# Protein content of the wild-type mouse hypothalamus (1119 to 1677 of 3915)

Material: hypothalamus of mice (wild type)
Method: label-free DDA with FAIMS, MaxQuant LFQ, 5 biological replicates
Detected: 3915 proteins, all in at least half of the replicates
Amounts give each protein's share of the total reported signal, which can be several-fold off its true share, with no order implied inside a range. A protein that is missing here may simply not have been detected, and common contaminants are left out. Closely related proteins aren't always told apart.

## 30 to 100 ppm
Aarsd1 – Alanyl-tRNA editing protein Aarsd1
Abcb8 – Mitochondrial potassium channel ATP-binding subunit
Abce1 – ATP-binding cassette sub-family E member 1
Abi2 – Abl interactor 2
Ablim2 – Actin-binding LIM protein 2
Acaa1a/Acaa1b – 3-ketoacyl-CoA thiolase A, peroxisomal
Acaca – Acetyl-CoA carboxylase 1
Acadvl – Very long-chain specific acyl-CoA dehydrogenase, mitochondrial
Acan – Aggrecan core protein
Aco1 – Cytoplasmic aconitate hydratase
Acot1 – Acyl-coenzyme A thioesterase 1
Acsf2 – Medium-chain acyl-CoA ligase ACSF2, mitochondrial
Acsl1 – Long-chain-fatty-acid--CoA ligase 1
Acss1 – Acetyl-coenzyme A synthetase 2-like, mitochondrial
Actbl2 – Beta-actin-like protein 2
Actr10 – Actin-related protein 10
Acyp1 – Acylphosphatase-1
Adam11 – Disintegrin and metalloproteinase domain-containing protein 11
Adam23 – Disintegrin and metalloproteinase domain-containing protein 23
Adap1 – ArfGAP with dual PH domains 1
Adgrl1 – Adhesion G protein-coupled receptor L1
Adprh – ADP-ribosylhydrolase ARH1
Adss2 – Adenylosuccinate synthetase isozyme 2
Afdn – Afadin
Agap2 – Arf-GAP with GTPase, ANK repeat and PH domain-containing protein 2
Agap3 – Arf-GAP with GTPase, ANK repeat and PH domain-containing protein 3
Agfg1 – Arf-GAP domain and FG repeat-containing protein 1
Agk – Acylglycerol kinase, mitochondrial
Agpat3 – 1-acyl-sn-glycerol-3-phosphate acyltransferase gamma
Agrn – Agrin
Ahcyl2 – Putative adenosylhomocysteinase 3
Ahsa1 – Activator of 90 kDa heat shock protein ATPase homolog 1
Aifm1 – Apoptosis-inducing factor 1, mitochondrial
Ak3 – GTP:AMP phosphotransferase AK3, mitochondrial
Akr1b10 – aldose reductase
Akr7a2 – Aflatoxin B1 aldehyde reductase member 2
Alad – Delta-aminolevulinic acid dehydratase
Aldh1a1 – Aldehyde dehydrogenase 1A1
Aldh3b1 – Aldehyde dehydrogenase family 3 member B1
Alg2 – Alpha-1,3/1,6-mannosyltransferase ALG2
Ano10 – Anoctamin-10
Anp32a – Acidic leucine-rich nuclear phosphoprotein 32 family member A
Anxa2 – Annexin A2
Ap1m1 – AP-1 complex subunit mu-1
Apeh – Acylamino-acid-releasing enzyme
Apex1 – DNA repair nuclease/redox regulator APEX1
Aplp1 – Amyloid beta precursor like protein 1
Apmap – Adipocyte plasma membrane-associated protein
Arcn1 – Coatomer subunit delta
Arhgap44 – Rho GTPase-activating protein 44
Arhgef7 – Rho guanine nucleotide exchange factor 7
Arpc5 – Actin-related protein 2/3 complex subunit 5
Arrb1 – Beta-arrestin-1
Asah1 – Acid ceramidase
Asap1 – Arf-GAP with SH3 domain, ANK repeat and PH domain-containing protein 1
Asl – Argininosuccinate lyase
Asns – Asparagine synthetase [glutamine-hydrolyzing]
Aspa – Aspartoacylase
Atad1 – Outer mitochondrial transmembrane helix translocase
Atad3a – ATPase family AAA domain-containing protein 3A
Atp6ap2 – Renin receptor
Avl9 – Late secretory pathway protein AVL9 homolog
Avp – Vasopressin-neurophysin 2-copeptin
AW551984 – von Willebrand factor A domain-containing protein 5A
Bag5 – BAG family molecular chaperone regulator 5
Baiap2 – BAR/IMD domain-containing adapter protein 2
Banf1 – Barrier-to-autointegration factor
Bcam – Basal cell adhesion molecule
Bcr – Breakpoint cluster region protein
Blvra – Biliverdin reductase A
Bola1 – BolA-like protein 1
Bola2 – BolA-like protein 2
Brk1 – Protein BRICK1
Brsk1 – Serine/threonine-protein kinase BRSK1
Bub3 – Mitotic checkpoint protein BUB3
C2cd2l – Phospholipid transfer protein C2CD2L
C2cd4c – C2 calcium-dependent domain-containing protein 4C
C3 – Complement C3
Ca1 – Carbonic anhydrase 1
Ca14 – Carbonic anhydrase 14
Cacybp – Calcyclin-binding protein
Cadps2 – Calcium-dependent secretion activator 2
Calu – Calumenin
Camk1 – Calcium/calmodulin-dependent protein kinase type 1
Camsap3 – Calmodulin-regulated spectrin-associated protein 3
Capns1 – Calpain small subunit 1
Caprin1 – Caprin-1
Capza1 – F-actin-capping protein subunit alpha-1
Carhsp1 – Calcium-regulated heat stable protein 1
Cars1 – Cysteine--tRNA ligase, cytoplasmic
Cask – Peripheral plasma membrane protein CASK
Ccar1 – Cell division cycle and apoptosis regulator protein 1
Ccdc136 – Coiled-coil domain-containing protein 136
Ccdc177 – Coiled-coil domain-containing protein 177
Ccdc6 – Coiled-coil domain-containing protein 6
Cd82 – CD82 antigen
Cdc42bpa – Serine/threonine-protein kinase MRCK alpha
Cdc42bpb – Serine/threonine-protein kinase MRCK beta
Cdh2 – Cadherin-2
Cdk18 – Cyclin-dependent kinase 18
Cdk5 – Cyclin-dependent kinase 5
Cds2 – Phosphatidate cytidylyltransferase 2
Cdv3 – Protein CDV3
Cenpv – Centromere protein V
Cep170 – Centrosomal protein of 170 kDa
Cep170b – Centrosomal protein of 170 kDa protein B
Chgb – Secretogranin-1
Chp1 – Calcineurin B homologous protein 1
Clasp1 – CLIP-associating protein 1
Clic4 – Chloride intracellular channel protein 4
Clip1 – CAP-Gly domain-containing linker protein 1
Cnrip1 – CB1 cannabinoid receptor-interacting protein 1
Col4a2 – Collagen alpha-2(IV) chain
Col4a3 – Collagen alpha-3(IV) chain
Copb1 – Coatomer subunit beta
Copb2 – Coatomer subunit beta'
Cope – Coatomer subunit epsilon
Cops5 – COP9 signalosome complex subunit 5
Cops6 – COP9 signalosome complex subunit 6
Cops7a – COP9 signalosome complex subunit 7a
Cops8 – COP9 signalosome complex subunit 8
Coq9 – Ubiquinone biosynthesis protein COQ9, mitochondrial
Coro1b – Coronin-1B
Coro2b – Coronin-2B
Csde1 – Cold shock domain-containing protein E1
Csnk2a2 – Casein kinase II subunit alpha'
Cspg5 – Chondroitin sulfate proteoglycan 5
Ctnnd1 – Catenin delta-1
Cyb5a – Cytochrome b5
Cyb5b – Cytochrome b5 type B
Cyb5r1 – NADH-cytochrome b5 reductase 1
Dbnl – Drebrin-like protein
Dbt – Lipoamide acyltransferase component of branched-chain alpha-keto acid dehydrogenase complex, mitochondrial
Dcaf7 – DDB1- and CUL4-associated factor 7
Dctn3 – Dynactin subunit 3
Ddc – Aromatic-L-amino-acid decarboxylase
Ddost – Dolichyl-diphosphooligosaccharide--protein glycosyltransferase 48 kDa subunit
Ddx6 – Probable ATP-dependent RNA helicase DDX6
Decr1 – 2,4-dienoyl-CoA reductase [(3E)-enoyl-CoA-producing], mitochondrial
Dgkb – Diacylglycerol kinase beta
Dhrs1 – Dehydrogenase/reductase SDR family member 1
Diaph1 – Protein diaphanous homolog 1
Dip2a – Disco-interacting protein 2 homolog A
Dnaja3 – DnaJ homolog subfamily A member 3, mitochondrial
Dnpep – Aspartyl aminopeptidase
Dpp3 – Dipeptidyl peptidase 3
Dtd1 – D-aminoacyl-tRNA deacylase 1
Dusp3 – Dual specificity protein phosphatase 3
Dync1i2 – Cytoplasmic dynein 1 intermediate chain 2
Dynlrb1 – Dynein light chain roadblock-type 1
Ecpas – Proteasome adapter and scaffold protein ECM29
Efr3b – Protein EFR3 homolog B
Ehd1 – EH domain-containing protein 1
Ehd4 – EH domain-containing protein 4
Eif3a – Eukaryotic translation initiation factor 3 subunit A
Eif3b – Eukaryotic translation initiation factor 3 subunit B
Eif3c – Eukaryotic translation initiation factor 3 subunit C
Eif3f – Eukaryotic translation initiation factor 3 subunit F
Eif3i – Eukaryotic translation initiation factor 3 subunit I
Eif3l – Eukaryotic translation initiation factor 3 subunit L
Eif4b – Eukaryotic translation initiation factor 4B
Eif4e – Eukaryotic translation initiation factor 4E
Eif4g2 – Eukaryotic translation initiation factor 4 gamma 2
Eif4h – Eukaryotic translation initiation factor 4H
Eif5 – Eukaryotic translation initiation factor 5
Elavl1 – ELAV-like protein 1
Elavl2 – ELAV-like protein 2
Elob – Elongin-B
Elp1 – Elongator complex protein 1
Elp3 – Elongator complex protein 3
Eml2 – Echinoderm microtubule-associated protein-like 2
Enpp6 – Glycerophosphocholine cholinephosphodiesterase ENPP6
Entpd2 – Ectonucleoside triphosphate diphosphohydrolase 2
Epdr1 – Mammalian ependymin-related protein 1
Ephx1 – Epoxide hydrolase 1
Eps15l1 – Epidermal growth factor receptor substrate 15-like 1
Ergic1 – Endoplasmic reticulum-Golgi intermediate compartment protein 1
Erp29 – Endoplasmic reticulum resident protein 29
Erp44 – Endoplasmic reticulum resident protein 44
Exoc6b – Exocyst complex component 6B
Exoc7 – Exocyst complex component 7
Exog – Nuclease EXOG, mitochondrial
Fah – Fumarylacetoacetase
Fahd2a – Oxaloacetate tautomerase Fahd2a, mitochondrial
Fam120c – Constitutive coactivator of PPAR-gamma-like protein 2
Fam169a – Soluble lamin-associated protein of 75 kDa
Farsb – Phenylalanine--tRNA ligase beta subunit
Fbl – rRNA 2'-O-methyltransferase fibrillarin
Fbxo2 – F-box only protein 2
Fdps – Farnesyl pyrophosphate synthase
Fech – Ferrochelatase, mitochondrial
Fga – Fibrinogen alpha chain
Fgf12 – Fibroblast growth factor 12
Fhl1 – Four and a half LIM domains protein 1
Fkbp3 – Peptidyl-prolyl cis-trans isomerase FKBP3
Flna – Filamin-A
Fnbp1 – Formin-binding protein 1
Fsd1 – Fibronectin type III and SPRY domain-containing protein 1
Fus – RNA-binding protein FUS
Gabbr2 – Gamma-aminobutyric acid type B receptor subunit 2
Gabra1/Gabra2 – Gamma-aminobutyric acid receptor subunit alpha-1
Gal – Galanin peptides
Gapvd1 – GTPase-activating protein and VPS9 domain-containing protein 1
Gcn1 – Stalled ribosome sensor GCN1
Gdap1 – Ganglioside-induced differentiation-associated protein 1
Gfpt1 – Glutamine--fructose-6-phosphate aminotransferase [isomerizing] 1
Ggt7 – Glutathione hydrolase 7
Glrx – Glutaredoxin-1
Glrx3 – Glutaredoxin-3
Gmfb – Glia maturation factor beta
Gna11 – Guanine nucleotide-binding protein subunit alpha-11
Golgb1 – Golgin B1
Gpr158 – Metabotropic glycine receptor
Gprin1 – G protein-regulated inducer of neurite outgrowth 1
Gpsm1 – G-protein-signaling modulator 1
Gpx4 – Phospholipid hydroperoxide glutathione peroxidase GPX4
Grk2 – Beta-adrenergic receptor kinase 1
Grpel1 – GrpE protein homolog 1, mitochondrial
Gspt1 – Eukaryotic peptide chain release factor GTP-binding subunit ERF3A
Gsr – Glutathione reductase, mitochondrial
Gucy1a2 – Guanylate cyclase soluble subunit alpha-2
Gucy1b1 – Guanylate cyclase soluble subunit beta-1
Guk1 – Guanylate kinase
H2az2/H2az1 – Histone H2A.V
Hacd3 – Very-long-chain (3R)-3-hydroxyacyl-CoA dehydratase 3
Hadh – Hydroxyacyl-coenzyme A dehydrogenase, mitochondrial
Hapln1 – Hyaluronan and proteoglycan link protein 1
Hapln4 – Hyaluronan and proteoglycan link protein 4
Hars1 – Histidine--tRNA ligase, cytoplasmic
Hcn2 – Potassium/sodium hyperpolarization-activated cyclic nucleotide-gated channel 2
Hdgf – Hepatoma-derived growth factor
Hdgfl2 – Hepatoma-derived growth factor-related protein 2
Hectd4 – HECT domain E3 ubiquitin protein ligase 4
Hepacam – Hepatic and glial cell adhesion molecule
Hexb – Beta-hexosaminidase subunit beta
Hgs – Hepatocyte growth factor-regulated tyrosine kinase substrate
Hibadh – 3-hydroxyisobutyrate dehydrogenase, mitochondrial
Hint2 – Adenosine 5'-monophosphoramidase HINT2
Hint3 – Adenosine 5'-monophosphoramidase HINT3
Hip1r – Huntingtin-interacting protein 1-related protein
Hnrnph2 – Heterogeneous nuclear ribonucleoprotein H2
Hnrnpll – Heterogeneous nuclear ribonucleoprotein L-like
Hnrnpul1 – Heterogeneous nuclear ribonucleoprotein U-like protein 1
Hnrnpul2 – Heterogeneous nuclear ribonucleoprotein U-like protein 2
Homer1 – Homer protein homolog 1
Hp1bp3 – Heterochromatin protein 1-binding protein 3
Hsd17b10 – 3-hydroxyacyl-CoA dehydrogenase type-2
Hsd17b11 – Estradiol 17-beta-dehydrogenase 11
Hsd17b12 – Very-long-chain 3-oxoacyl-CoA reductase
Hspa2 – Heat shock-related 70 kDa protein 2
Htt – Huntingtin
Iars1 – Isoleucine--tRNA ligase, cytoplasmic
Ift22 – Intraflagellar transport protein 22 homolog
Ighm – Immunoglobulin heavy constant mu
Impdh2 – Inosine-5'-monophosphate dehydrogenase 2
Inpp4a – Inositol polyphosphate-4-phosphatase type I A
Iscu – Iron-sulfur cluster assembly enzyme ISCU
Isoc1 – Isochorismatase domain-containing protein 1
Itgb1 – Integrin beta-1
Itm2b – Integral membrane protein 2B
Kars1 – Lysine--tRNA ligase
Kcna1 – Potassium voltage-gated channel subfamily A member 1
Kcnab2 – Voltage-gated potassium channel subunit beta-2
Kcnj10 – ATP-sensitive inward rectifier potassium channel 10
Kgd4 – Alpha-ketoglutarate dehydrogenase component 4
Khdrbs1 – KH domain-containing, RNA-binding, signal transduction-associated protein 1
Kif3a – Kinesin-like protein KIF3A
Klc2 – Kinesin light chain 2
Kras – GTPase KRas
Ktn1 – Kinectin
Lamc1 – Laminin subunit gamma-1
Lamp5 – Lysosome-associated membrane glycoprotein 5
Lgi3 – Leucine-rich repeat LGI family member 3
Lin7a – Protein lin-7 homolog A
Llgl1 – Lethal(2) giant larvae protein homolog 1
Lrrc59 – Leucine-rich repeat-containing protein 59
Lxn – Latexin
Macrod1 – ADP-ribose glycohydrolase MACROD1
Macroh2a2 – Core histone macro-H2A.2
Map7d2 – MAP7 domain-containing protein 2
Mapk8ip3 – C-Jun-amino-terminal kinase-interacting protein 3
Mark1 – Serine/threonine-protein kinase MARK1
Mars1 – Methionine--tRNA ligase, cytoplasmic
Mast1 – Microtubule-associated serine/threonine-protein kinase 1
Mat2b – Methionine adenosyltransferase 2 subunit beta
Mccc1 – Methylcrotonoyl-CoA carboxylase subunit alpha, mitochondrial
Mccc2 – Methylcrotonoyl-CoA carboxylase beta chain, mitochondrial
Me2 – NAD-dependent malic enzyme, mitochondrial
Me3 – NADP-dependent malic enzyme, mitochondrial
Mff – Mitochondrial fission factor
Mfn2 – Mitofusin-2
Mgst3 – Glutathione S-transferase 3, mitochondrial
Mink1 – Misshapen-like kinase 1
Mpi – Mannose-6-phosphate isomerase
Mpp1 – 55 kDa erythrocyte membrane protein
Mpp2 – MAGUK p55 subfamily member 2
Mrpl12 – Large ribosomal subunit protein bL12m
Mtarc2 – Mitochondrial amidoxime reducing component 2
Mthfd1 – C-1-tetrahydrofolate synthase, cytoplasmic
Mug1/Mug2 – Murinoglobulin-1
Mycbp2 – E3 ubiquitin-protein ligase MYCBP2
Naa15 – N-alpha-acetyltransferase 15, NatA auxiliary subunit
Nadk2 – NAD kinase 2, mitochondrial
Nagk – N-acetyl-D-glucosamine kinase
Nampt – Nicotinamide phosphoribosyltransferase
Nans – N-acetylneuraminate-9-phosphate synthase
Nap1l1 – Nucleosome assembly protein 1-like 1
Nars1 – Asparagine--tRNA ligase, cytoplasmic
Ncan – Neurocan core protein
Nceh1 – Neutral cholesterol ester hydrolase 1
Nckipsd – NCK-interacting protein with SH3 domain
Ncs1 – Neuronal calcium sensor 1
Ndel1 – Nuclear distribution protein nudE-like 1
Ndrg4 – Protein NDRG4
Ndufb11 – NADH dehydrogenase [ubiquinone] 1 beta subcomplex subunit 11, mitochondrial
Necab2 – N-terminal EF-hand calcium-binding protein 2
Nedd4 – E3 ubiquitin-protein ligase NEDD4
Neo1 – Neogenin
Nfs1 – Cysteine desulfurase
Nid1 – Nidogen-1
Nisch – Nischarin
Nit1 – Deaminated glutathione amidase
Nit2 – Omega-amidase NIT2
Nlgn3 – Neuroligin-3
Nol3 – Nucleolar protein 3
Nop56 – Nucleolar protein 56
Nos1 – Nitric oxide synthase 1
Nova1 – RNA-binding protein Nova-1
Nrxn2 – Neurexin-2
Nrxn3 – Neurexin-3
Nt5c2 – Cytosolic purine 5'-nucleotidase
Nudc – Nuclear migration protein nudC
Nudt11/Nudt10 – Diphosphoinositol polyphosphate phosphohydrolase 3-beta
Nudt3 – Diphosphoinositol polyphosphate phosphohydrolase 1
Numa1 – Nuclear mitotic apparatus protein 1
Numbl – Numb-like protein
Ociad1 – OCIA domain-containing protein 1
Osbp – Oxysterol-binding protein 1
Pacsin2 – Protein kinase C and casein kinase substrate in neurons protein 2
Paics – Bifunctional phosphoribosylaminoimidazole carboxylase/phosphoribosylaminoimidazole succinocarboxamide synthetase
Pakap – PALM2-AKAP2 fusion protein
Pccb – Propionyl-CoA carboxylase beta chain, mitochondrial
Pcyt2 – Ethanolamine-phosphate cytidylyltransferase
Pdcd6 – Programmed cell death protein 6
Pde1b – Dual specificity calcium/calmodulin-dependent 3',5'-cyclic nucleotide phosphodiesterase 1B
Pdpk1 – 3-phosphoinositide-dependent protein kinase 1
Pdxdc1 – Pyridoxal-dependent decarboxylase domain-containing protein 1
Pex5l – PEX5-related protein
Pfdn1 – Prefoldin subunit 1
Pfdn2 – Prefoldin subunit 2
Pfdn6 – Prefoldin subunit 6
Pgm2l1 – Glucose 1,6-bisphosphate synthase
Pgp – Glycerol-3-phosphate phosphatase
Pgs1 – CDP-diacylglycerol--glycerol-3-phosphate 3-phosphatidyltransferase, mitochondrial
Phpt1 – 14 kDa phosphohistidine phosphatase
Pin1 – Peptidyl-prolyl cis-trans isomerase NIMA-interacting 1
Pip4k2a – Phosphatidylinositol 5-phosphate 4-kinase type-2 alpha
Pithd1 – PITH domain-containing protein 1
Pitpnm1 – Membrane-associated phosphatidylinositol transfer protein 1
Pkia – cAMP-dependent protein kinase inhibitor alpha
Plcb4 – Phosphoinositide phospholipase C
Plcg1 – 1-phosphatidylinositol 4,5-bisphosphate phosphodiesterase gamma-1
Plcl1 – Inactive phospholipase C-like protein 1
Plcxd3 – PI-PLC X domain-containing protein 3
Plpbp – Pyridoxal phosphate homeostasis protein
Plxna4 – Plexin-A4
Plxnb1 – Plexin-B1
Plxnb2 – Plexin-B2
Pmch – Pro-MCH
Pnpo – Pyridoxine-5'-phosphate oxidase
Ppfia2 – Liprin-alpha-2
Ppib – Peptidyl-prolyl cis-trans isomerase B
Ppm1e – Protein phosphatase 1E
Ppm1f – Protein phosphatase 1F
Ppm1h – Protein phosphatase 1H
Ppp1cc – Serine/threonine-protein phosphatase PP1-gamma catalytic subunit
Ppp1r1b – Protein phosphatase 1 regulatory subunit 1B
Ppp1r2 – Protein phosphatase inhibitor 2
Ppp1r21 – Protein phosphatase 1 regulatory subunit 21
Ppp1r9a – Neurabin-1
Ppt1 – Palmitoyl-protein thioesterase 1
Prep – Prolyl endopeptidase
Prkaca – cAMP-dependent protein kinase catalytic subunit alpha
Prkar1a – cAMP-dependent protein kinase type I-alpha regulatory subunit
Prkar1b – cAMP-dependent protein kinase type I-beta regulatory subunit
Prkce – Protein kinase C epsilon type
Prpf8 – Pre-mRNA-processing-splicing factor 8
Prune1 – Exopolyphosphatase PRUNE1
Prxl2b – Prostamide/prostaglandin F synthase
Psd3 – PH and SEC7 domain-containing protein 3
Psma4 – Proteasome subunit alpha type-4
Psma6 – Proteasome subunit alpha type-6
Psmb1 – Proteasome subunit beta type-1
Psmd12 – 26S proteasome non-ATPase regulatory subunit 12
Psmd5 – 26S proteasome non-ATPase regulatory subunit 5
Psmd6 – 26S proteasome non-ATPase regulatory subunit 6
Ptbp2 – Polypyrimidine tract-binding protein 2
Ptms – Parathymosin
Ptpra – Receptor-type tyrosine-protein phosphatase alpha
Ptprd – Receptor-type tyrosine-protein phosphatase delta
Ptprs – Receptor-type tyrosine-protein phosphatase S
Purb – Transcriptional regulator protein Pur-beta
Q8C3W1 – Uncharacterized protein C1orf198 homolog
Rab18 – Ras-related protein Rab-18
Rab21 – Ras-related protein Rab-21
Rab27b – Ras-related protein Rab-27B
Rab3gap2 – Rab3 GTPase-activating protein non-catalytic subunit
Rab5a – Ras-related protein Rab-5A
Rab5b – Ras-related protein Rab-5B
Rab8a – Ras-related protein Rab-8A
Rangap1 – Ran GTPase-activating protein 1
Rapgef2 – Rap guanine nucleotide exchange factor 2
Rasgrf1 – Ras-specific guanine nucleotide-releasing factor 1
Rbbp7 – Histone-binding protein RBBP7
Rbm3 – RNA-binding protein 3
Rcn2 – Reticulocalbin-2
Reep2 – Receptor expression-enhancing protein 2
Reps1 – RalBP1-associated Eps domain-containing protein 1
Rhog – Rho-related GTP-binding protein RhoG
Rmdn3 – Regulator of microtubule dynamics protein 3
Rnf14 – E3 ubiquitin-protein ligase RNF14
Rnf214 – RING finger protein 214
Rnmt – mRNA cap guanine-N(7) methyltransferase
Rogdi – Protein rogdi homolog
Rpl10/Rpl10l – Large ribosomal subunit protein uL16
Rpl11 – Large ribosomal subunit protein uL5
Rpl13a – Large ribosomal subunit protein uL13
Rpl18 – Large ribosomal subunit protein eL18
Rpl18a – Large ribosomal subunit protein eL20
Rpl24 – Large ribosomal subunit protein eL24
Rpl27a – Large ribosomal subunit protein uL15
Rpl34 – Large ribosomal subunit protein eL34
Rpl5 – Large ribosomal subunit protein uL18
Rpl8 – Large ribosomal subunit protein uL2
Rpn2 – Dolichyl-diphosphooligosaccharide--protein glycosyltransferase subunit 2
Rps14 – Small ribosomal subunit protein uS11
Rps15 – Small ribosomal subunit protein uS19
Rps15a – Small ribosomal subunit protein uS8
Rps16 – Small ribosomal subunit protein uS9
Rps17 – Small ribosomal subunit protein eS17
Rps21 – Small ribosomal subunit protein eS21
Rps27 – Small ribosomal subunit protein eS27
Rps6 – Small ribosomal subunit protein eS6
Rrbp1 – Ribosome-binding protein 1
Ruvbl1 – RuvB-like 1
Ryr2 – Ryanodine receptor 2
S100a13 – Protein S100-A13
Sar1b – Small COPII coat GTPase SAR1B
Sbf1 – Myotubularin-related protein 5
Scai – Protein SCAI
Scamp5 – Secretory carrier-associated membrane protein 5
Scfd1 – Sec1 family domain-containing protein 1
Scg3 – Secretogranin-3
Sdhc – Succinate dehydrogenase cytochrome b560 subunit, mitochondrial
Sec31a – Protein transport protein Sec31A
Septin2 – Septin-2
Serbp1 – SERPINE1 mRNA-binding protein 1
Serpina1d – Alpha-1-antitrypsin 1-4
Serpina1e – Alpha-1-antitrypsin 1-5
Serpinb6 – Serpin B6
Set – Protein SET
Setd7 – Histone-lysine N-methyltransferase SETD7
Sh3bgrl – Adapter Sh3bgrl
Sh3gl3 – Endophilin-A3
Shroom2 – Protein Shroom2
Slc25a25 – Mitochondrial adenyl nucleotide antiporter SLC25A25
Slc30a9 – Proton-coupled zinc antiporter SLC30A9, mitochondrial
Slc38a3 – Sodium-coupled neutral amino acid transporter 3
Slc39a10 – Zinc transporter ZIP10
Slc44a1 – Choline transporter-like protein 1
Slc4a10 – Sodium-driven chloride bicarbonate exchanger
Slc6a17 – Sodium-dependent neutral amino acid transporter SLC6A17
Slc6a7 – Sodium-dependent proline transporter
Slc7a14 – Solute carrier family 7 member 14
Smap1 – Stromal membrane-associated protein 1
Snph – Syntaphilin
Snrnp200 – U5 small nuclear ribonucleoprotein 200 kDa helicase
Snx12 – Sorting nexin-12
Snx2 – Sorting nexin-2
Snx32 – Sorting nexin-32
Snx5 – Sorting nexin-5
Sorbs2 – Sorbin and SH3 domain-containing protein 2
Sparc – SPARC
Srgap3 – SLIT-ROBO Rho GTPase-activating protein 3
Sri – Sorcin
Srm – Spermidine synthase
Srp68 – Signal recognition particle subunit SRP68
Srsf1 – Serine/arginine-rich splicing factor 1
Srsf3 – Serine/arginine-rich splicing factor 3
Srsf4 – Serine/arginine-rich splicing factor 4
Stam – Signal transducing adapter molecule 1
Stk24 – Serine/threonine-protein kinase 24
Stk39 – STE20/SPS1-related proline-alanine-rich protein kinase
Stmn2 – Stathmin-2
Stub1 – E3 ubiquitin-protein ligase CHIP
Stx16 – Syntaxin-16
Stx7 – Syntaxin-7
Stxbp5 – Syntaxin-binding protein 5
Suclg2 – Succinate--CoA ligase [GDP-forming] subunit beta, mitochondrial
Sugt1 – Protein SGT1 homolog
Syn3 – Synapsin-3
Syncrip – Heterogeneous nuclear ribonucleoprotein Q
Tbc1d10b – TBC1 domain family member 10B
Tbca – Tubulin-specific chaperone A
Tbcb – Tubulin-folding cofactor B
Tecr – Very-long-chain enoyl-CoA reductase
Tfam – Transcription factor A, mitochondrial
Thnsl1 – Threonine synthase-like 1
Timm13 – Mitochondrial import inner membrane translocase subunit Tim13
Timm50 – Mitochondrial import inner membrane translocase subunit TIM50
Tjp1 – Tight junction protein 1
Tjp2 – Tight junction protein 2
Tmed10 – Transmembrane emp24 domain-containing protein 10
Tmem65 – Transmembrane protein 65
Tmpo – Lamina-associated polypeptide 2, isoforms beta/delta/epsilon/gamma
Tmx3 – Protein disulfide-isomerase TMX3
Tnik – Traf2 and NCK-interacting protein kinase
Tnpo2 – Transportin-2
Tpd52 – Tumor protein D52
Tpm4 – Tropomyosin alpha-4 chain
Tpp1 – Tripeptidyl-peptidase 1
Trap1 – Heat shock protein 75 kDa, mitochondrial
Trappc3 – Trafficking protein particle complex subunit 3
Trim3 – Tripartite motif-containing protein 3
Trio – Triple functional domain protein
Tsnax – Translin-associated protein X
Ttll12 – Tubulin--tyrosine ligase-like protein 12
Twf1 – Twinfilin-1
Txndc17 – Thioredoxin domain-containing protein 17
Uba3 – NEDD8-activating enzyme E1 catalytic subunit
Uba5 – Ubiquitin-like modifier-activating enzyme 5
Uba6 – Ubiquitin-like modifier-activating enzyme 6
Ube2k – Ubiquitin-conjugating enzyme E2 K
Ube3a – Ubiquitin-protein ligase E3A
Ubqln2 – Ubiquilin-2
Ubxn6 – UBX domain-containing protein 6
Uchl3 – Ubiquitin carboxyl-terminal hydrolase isozyme L3
Uchl5 – Ubiquitin carboxyl-terminal hydrolase isozyme L5
Ufc1 – Ubiquitin-fold modifier-conjugating enzyme 1
Uggt1 – UDP-glucose:glycoprotein glucosyltransferase 1
Upf1 – Regulator of nonsense transcripts 1
Usp11 – Ubiquitin carboxyl-terminal hydrolase 11
Usp24 – Ubiquitin carboxyl-terminal hydrolase 24
Vac14 – Protein VAC14 homolog
Vbp1 – Prefoldin subunit 3
Vcpip1 – Deubiquitinating protein VCPIP1
Vps11 – Vacuolar protein sorting-associated protein 11 homolog
Vps13c – Intermembrane lipid transfer protein VPS13C
Vps4a – Vacuolar protein sorting-associated protein 4A
Vps51 – Vacuolar protein sorting-associated protein 51 homolog
Vps52 – Vacuolar protein sorting-associated protein 52 homolog
Vta1 – Vacuolar protein sorting-associated protein VTA1 homolog
Wasf1 – Actin-binding protein WASF1
Wdr48 – WD repeat-containing protein 48
Wdr54 – WD repeat-containing protein 54
Wnk2 – Serine/threonine-protein kinase WNK2
Xpo1 – Exportin-1
Ykt6 – Synaptobrevin homolog YKT6
Zc2hc1a – Zinc finger C2HC domain-containing protein 1A